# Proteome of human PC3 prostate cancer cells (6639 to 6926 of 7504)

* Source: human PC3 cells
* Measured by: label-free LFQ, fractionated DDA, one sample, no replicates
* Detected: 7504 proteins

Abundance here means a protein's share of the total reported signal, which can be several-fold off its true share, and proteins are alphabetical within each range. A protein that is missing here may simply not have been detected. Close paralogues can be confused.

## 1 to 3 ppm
symbol	name
ABHD4	(Lyso)-N-acylphosphatidylethanolamine lipase
ACAT1	
ACTN4	
ADAT2	tRNA-specific adenosine deaminase 2
ADCY3	Adenylate cyclase type 3
ADGRL2	Adhesion G protein-coupled receptor L2
ADIPOR1	Adiponectin receptor protein 1
AKAP5	A-kinase anchor protein 5
ALKBH4	Alpha-ketoglutarate-dependent dioxygenase alkB homolog 4
ALMS1	Centrosome-associated protein ALMS1
ANKRD13C	Ankyrin repeat domain-containing protein 13C
ANKRD49	Ankyrin repeat domain-containing protein 49
ANO8	Anoctamin-8
AP4B1	AP-4 complex subunit beta-1
AP4M1	AP-4 complex subunit mu-1
AP5M1	AP-5 complex subunit mu-1
APC	Adenomatous polyposis coli protein
ARID5B	AT-rich interactive domain-containing protein 5B
ASPM	Abnormal spindle-like microcephaly-associated protein
ATF6	Cyclic AMP-dependent transcription factor ATF-6 alpha
ATP1A3	Sodium/potassium-transporting ATPase subunit alpha-3
ATP7A	Copper-transporting ATPase 1
B3KVD4	cDNA FLJ16429 fis, clone BRACE3008238, highly similar to Zinc finger and BTB domain-containing protein 4
B4DM08	Cytochrome c oxidase assembly factor 6 homolog
B4DUI8	cDNA FLJ52761, highly similar to Actin, aortic smooth muscle
BCL2L11	Bcl-2-like protein 11
BCORL1	BCL-6 corepressor-like protein 1
BDH1	D-beta-hydroxybutyrate dehydrogenase, mitochondrial
BTBD2	BTB/POZ domain-containing protein 2
BTBD9	BTB/POZ domain-containing protein 9
C10orf12	C10orf12 protein
C15orf39	Uncharacterized protein C15orf39
C7orf25	UPF0415 protein C7orf25
CAB39L	Calcium-binding protein 39-like
CALHM5	Calcium homeostasis modulator protein 5
CASP8AP2	CASP8-associated protein 2
CBX4	E3 SUMO-protein ligase CBX4
CCDC106	Coiled-coil domain-containing protein 106
CCDC167	Coiled-coil domain-containing protein 167
CCNQ	Cyclin-Q
CDC25C	M-phase inducer phosphatase 3
CDC7	Cell division cycle 7-related protein kinase
CDR2	Cerebellar degeneration-related protein 2
CENPI	Centromere protein I
CENPO	Centromere protein O
CEP170B	Centrosomal protein of 170 kDa protein B
CEP44	Centrosomal protein of 44 kDa
CEP78	Centrosomal protein of 78 kDa
CFAP97	Cilia- and flagella-associated protein 97
CHD6	Chromodomain-helicase-DNA-binding protein 6
CHFR	E3 ubiquitin-protein ligase CHFR
CLASRP	CLK4-associating serine/arginine rich protein
CLSTN1	Calsyntenin-1
CPLANE1	Ciliogenesis and planar polarity effector 1
CTBS	Di-N-acetylchitobiase
CUEDC1	CUE domain-containing protein 1
CUEDC2	CUE domain-containing protein 2
CUTC	Copper homeostasis protein cutC homolog
CYLD	Ubiquitin carboxyl-terminal hydrolase CYLD
DGUOK	Deoxyguanosine kinase, mitochondrial
DMAC2	Distal membrane-arm assembly complex protein 2
DNAJB9	DnaJ homolog subfamily B member 9
DNLZ	DNL-type zinc finger protein
DPH3	Diphthamide biosynthesis protein 3
DTL	Denticleless protein homolog
DYNC2LI1	Cytoplasmic dynein 2 light intermediate chain 1
E2F6	Transcription factor E2F6
EME1	Structure-specific endonuclease subunit EME1
ESPL1	Separin
EXO1	Exonuclease 1
EXTL3	Exostosin-like 3
FAM111B	Serine protease FAM111B
FAM219A	Protein FAM219A
FAM76B	Protein FAM76B
FAT1	Protocadherin Fat 1
FBXL15	F-box/LRR-repeat protein 15
FBXO44	F-box protein 44
FBXO9	F-box only protein 9
FBXW5	F-box/WD repeat-containing protein 5
FGD1	FYVE, RhoGEF and PH domain-containing protein 1
FGF2	Fibroblast growth factor 2
FIZ1	Flt3-interacting zinc finger protein 1
FKBPL	FK506-binding protein-like
FOSB	Protein FosB
FOXA2	Hepatocyte nuclear factor 3-beta
FOXP4	Forkhead box protein P4
FPGT	Fucose-1-phosphate guanylyltransferase
FRA10AC1	Protein FRA10AC1
FUNDC1	FUN14 domain-containing protein 1
GALNT11	Polypeptide N-acetylgalactosaminyltransferase 11
GAN	Gigaxonin
GBP1	Guanylate-binding protein 1
GGNBP2	Gametogenetin-binding protein 2
GID4	Glucose-induced degradation protein 4 homolog
GJC1	Gap junction gamma-1 protein
GLI3	Transcriptional activator GLI3
GLIPR1	Glioma pathogenesis-related protein 1
GMFG	Glia maturation factor gamma
GON4L	GON-4-like protein
GTF3A	Transcription factor IIIA
H7C1Q1	Cytosolic arginine sensor for mTORC1 subunit 1
HAUS3	HAUS augmin-like complex subunit 3
HMG20B	SWI/SNF-related matrix-associated actin-dependent regulator of chromatin subfamily E member 1-related
HOMER1	Homer protein homolog 1
ID1	DNA-binding protein inhibitor ID-1
IFT172	Intraflagellar transport protein 172 homolog
IFT56	Intraflagellar transport protein 56
ING3	Inhibitor of growth protein 3
INSR	Insulin receptor
ITGB1BP1	Integrin beta-1-binding protein 1
JAK1	Tyrosine-protein kinase JAK1
JMJD7	Bifunctional peptidase and (3S)-lysyl hydroxylase JMJD7
JOSD2	Josephin-2
KAT14	Cysteine-rich protein 2-binding protein
KAT2A	Histone acetyltransferase KAT2A
KATNAL1	Katanin p60 ATPase-containing subunit A-like 1
KATNBL1	KATNB1-like protein 1
KCTD18	BTB/POZ domain-containing protein KCTD18
KDM5B	Lysine-specific demethylase 5B
KIT	Mast/stem cell growth factor receptor Kit
KLF13	Krueppel-like factor 13
KLHL13	Kelch-like protein 13
KLHL22	Kelch-like protein 22
LAMA4	Laminin subunit alpha-4
LENG9	Leukocyte receptor cluster member 9
LIMK1	LIM domain kinase 1
LRIF1	Ligand-dependent nuclear receptor-interacting factor 1
LRP5	Low-density lipoprotein receptor-related protein 5
LTO1	Protein LTO1 homolog
MAGI3	Membrane-associated guanylate kinase, WW and PDZ domain-containing protein 3
MAPDA	N6-Methyl-AMP deaminase
MBD1	Methyl-CpG-binding domain protein 1
MBIP	MAP3K12-binding inhibitory protein 1
MCL1	Induced myeloid leukemia cell differentiation protein Mcl-1
MED29	Mediator of RNA polymerase II transcription subunit 29
MED31	Mediator of RNA polymerase II transcription subunit 31
METTL15	12S rRNA N(4)-cytidine methyltransferase METTL15
MFSD5	Molybdate-anion transporter
MICOS13	MICOS complex subunit MIC13
MIGA1	Mitoguardin 1
MKRN1	E3 ubiquitin-protein ligase makorin-1
MLX	Max-like protein X
MLYCD	Malonyl-CoA decarboxylase, mitochondrial
MMAA	Methylmalonic aciduria type A protein, mitochondrial
MMS22L	Protein MMS22-like
MOB3A	MOB kinase activator 3A
MON1A	Vacuolar fusion protein MON1 homolog A
MPP7	MAGUK p55 subfamily member 7
MRM2	rRNA methyltransferase 2, mitochondrial
MRPL35	Large ribosomal subunit protein bL35m
MTMR10	Myotubularin-related protein 10
MTMR3	Phosphatidylinositol-3,5-bisphosphate 3-phosphatase MTMR3
MTRF1	Peptide chain release factor 1, mitochondrial
NAV1	Neuron navigator 1
NDST2	Bifunctional heparan sulfate N-deacetylase/N-sulfotransferase 2
NECTIN1	Nectin-1
NEDD4	
NOCT	Nocturnin
NR2C1	Nuclear receptor subfamily 2 group C member 1
NRDE2	Nuclear exosome regulator NRDE2
NTAN1	Protein N-terminal asparagine amidohydrolase
NUDT18	8-oxo-dGDP phosphatase NUDT18
OBSCN	Obscurin
ORAI1	Calcium release-activated calcium channel protein 1
ORMDL1	ORM1-like protein 1
PACC1	Proton-activated chloride channel
PAX9	Paired box protein Pax-9
PCGF2	Polycomb group RING finger protein 2
PCGF3	Polycomb group RING finger protein 3
PCOLN3	
PEAK1	Inactive tyrosine-protein kinase PEAK1
PEX6	Peroxisomal ATPase PEX6
PHC3	Polyhomeotic-like protein 3
PHF1	PHD finger protein 1
PIAS4	E3 SUMO-protein ligase PIAS4
PIGA	Phosphatidylinositol N-acetylglucosaminyltransferase subunit A
PIGK	GPI-anchor transamidase
PIGU	GPI-anchor transamidase component PIGU
PIK3R3	Phosphatidylinositol 3-kinase regulatory subunit gamma
PJA2	E3 ubiquitin-protein ligase Praja-2
PKMYT1	Membrane-associated tyrosine- and threonine-specific cdc2-inhibitory kinase
PLAAT3	Phospholipase A and acyltransferase 3
PLEKHA3	Pleckstrin homology domain-containing family A member 3
PLEKHG5	Pleckstrin homology domain-containing family G member 5
POT1	Protection of telomeres protein 1
PPIP5K1	Inositol hexakisphosphate and diphosphoinositol-pentakisphosphate kinase 1
PPT2	Lysosomal thioesterase PPT2
PRKAG2	5'-AMP-activated protein kinase subunit gamma-2
PRR3	Proline-rich protein 3
PTPN9	Tyrosine-protein phosphatase non-receptor type 9
PTTG1/PTTG2	Securin
PTX3	Pentraxin-related protein PTX3
PUS3	tRNA pseudouridine(38/39) synthase
RAB15	Ras-related protein Rab-15
RAB30	Ras-related protein Rab-30
RASSF5	Ras association domain-containing protein 5
RFTN1	Raftlin
RMND5B	E3 ubiquitin-protein transferase RMND5B
RNASET2	Ribonuclease T2
RPUSD1	RNA pseudouridylate synthase domain-containing protein 1
RRN3	RNA polymerase I-specific transcription initiation factor RRN3
RSAD1	Radical S-adenosyl methionine domain-containing protein 1, mitochondrial
RSPRY1	RING finger and SPRY domain-containing protein 1
RUFY3	Protein RUFY3
RXRA	Retinoic acid receptor RXR-alpha
SAMD4B	Protein Smaug homolog 2
SCAI	Protein SCAI
SCYL3	Protein-associating with the carboxyl-terminal domain of ezrin
SEC14L1	SEC14-like protein 1
SEC14L4	SEC14-like protein 4
SECISBP2L	Selenocysteine insertion sequence-binding protein 2-like
SELENOS	Selenoprotein S
SEMA3F	Semaphorin-3F
SEPSECS	O-phosphoseryl-tRNA(Sec) selenium transferase
SERGEF	Secretion-regulating guanine nucleotide exchange factor
SETD1B	Histone-lysine N-methyltransferase SETD1B
SETMAR	Histone-lysine N-methyltransferase SETMAR
SFMBT1	Scm-like with four MBT domains protein 1
SGK3	Serine/threonine-protein kinase Sgk3
SGMS2	Phosphatidylcholine:ceramide cholinephosphotransferase 2
SGO2	Shugoshin 2
SH3RF1	E3 ubiquitin-protein ligase SH3RF1
SHANK2	SH3 and multiple ankyrin repeat domains protein 2
SHQ1	Protein SHQ1 homolog
SIVA1	Apoptosis regulatory protein Siva
SKA2	Spindle and kinetochore-associated protein 2
SLC25A15	Mitochondrial ornithine transporter 1
SLC25A36	Solute carrier family 25 member 36
SLC26A2	Sulfate transporter
SLC35B3	Adenosine 3'-phospho 5'-phosphosulfate transporter 2
SLC35C1	GDP-fucose transporter 1
SLC44A1	Choline transporter-like protein 1
SLC4A11	Solute carrier family 4 member 11
SLC7A11	Cystine/glutamate transporter
SMIM26	Small integral membrane protein 26
SMPD1	Sphingomyelin phosphodiesterase
SOS2	Son of sevenless homolog 2
SRGAP3	SLIT-ROBO Rho GTPase-activating protein 3
SSH1	Protein phosphatase Slingshot homolog 1
STARD3	StAR-related lipid transfer protein 3
STIL	SCL-interrupting locus protein
STK35	Serine/threonine-protein kinase 35
STRIP2	Striatin-interacting protein 2
STS	Steryl-sulfatase
SYCP1	Synaptonemal complex protein 1
TAB2	TGF-beta-activated kinase 1 and MAP3K7-binding protein 2
TAF12	Transcription initiation factor TFIID subunit 12
TATDN3	Deoxyribonuclease TATDN3
TBC1D22B	TBC1 domain family member 22B
TDRD7	Tudor domain-containing protein 7
TECPR1	Tectonin beta-propeller repeat-containing protein 1
TECPR2	Tectonin beta-propeller repeat-containing protein 2
TGFBR2	TGF-beta receptor type-2
TLCD1	TLC domain-containing protein 1
TLCD4	TLC domain-containing protein 4
TMEM9B	Transmembrane protein 9B
TNIK	TRAF2 and NCK-interacting protein kinase
TPPP	Tubulin polymerization-promoting protein
TRIM7	E3 ubiquitin-protein ligase TRIM7
TRMT12	tRNA wybutosine-synthesizing protein 2 homolog
TROAP	Tastin
TRPT1	tRNA 2'-phosphotransferase 1
TTF1	Transcription termination factor 1
TUSC1	Tumor suppressor candidate gene 1 protein
TXNDC15	Thioredoxin domain-containing protein 15
ULBP2/RAET1G/RAET1L	UL16-binding protein 2
USP12	Ubiquitin carboxyl-terminal hydrolase 12
UVRAG	UV radiation resistance-associated gene protein
VCAM1	Vascular cell adhesion protein 1
VLDLR	Very low-density lipoprotein receptor
WDR37	WD repeat-containing protein 37
WDR62	WD repeat-containing protein 62
ZBTB45	Zinc finger and BTB domain-containing protein 45
ZC3H12C	Probable ribonuclease ZC3H12C
ZCCHC10	Zinc finger CCHC domain-containing protein 10
ZDHHC20	Palmitoyltransferase ZDHHC20
ZDHHC4	Palmitoyltransferase ZDHHC4
ZEB1	Zinc finger E-box-binding homeobox 1
ZFAND5	AN1-type zinc finger protein 5
ZFYVE21	Zinc finger FYVE domain-containing protein 21
ZNF3	Zinc finger protein 3
ZNF385A	Zinc finger protein 385A
ZNF417	Zinc finger protein 417
ZNF652	Zinc finger protein 652
ZNF664	Zinc finger protein 664
ZNF71	Endothelial zinc finger protein induced by tumor necrosis factor alpha
ZNF8	Zinc finger protein 8
ZNF836	Zinc finger protein 836